Blood metabolite changes late in an insulin clamp in adolescents without PCOS (negative-mode LC-MS)

Control adolescents without polycystic ovary syndrome underwent an insulin clamp, in which insulin is infused and glucose is infused alongside to keep blood glucose steady. EDTA blood taken 270 minutes into the clamp was compared with blood taken at baseline. Insulin inhibits the breakdown of stored fat in adipose tissue, which lowers circulating free fatty acids.

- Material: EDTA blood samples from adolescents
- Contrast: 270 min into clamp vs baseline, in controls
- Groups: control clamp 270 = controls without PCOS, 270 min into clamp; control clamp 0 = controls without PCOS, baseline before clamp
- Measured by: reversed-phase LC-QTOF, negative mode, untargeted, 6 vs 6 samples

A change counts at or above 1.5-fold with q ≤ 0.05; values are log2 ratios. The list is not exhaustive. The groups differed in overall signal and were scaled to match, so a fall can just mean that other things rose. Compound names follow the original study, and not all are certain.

Of 57 compounds tested, 1 was higher and 11 lower in “control clamp 270” than in “control clamp 0”.

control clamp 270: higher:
metabolite,log2 fold change
Tricosanoic acid,+1.8

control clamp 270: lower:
molecule,log2 fold change
Oleic acid,-3.7
FA 20:1,-3.2
Myristoleic acid,-2.6
Palmitoleic acid,-2.6
Palmitic acid,-2.3
Erucic acid,-1.7
Docosahexaenoic acid,-1.7
Linoleic acid,-1.7
Lauric acid,-1.5
Phytanic acid,-1.2
Nervonic acid,-0.9

Almost every change is a fall in free fatty acids, strongest for oleic acid and other monounsaturated species, which fits insulin suppression of adipose lipolysis. The same shift is seen after an oral glucose load, a second way of raising insulin.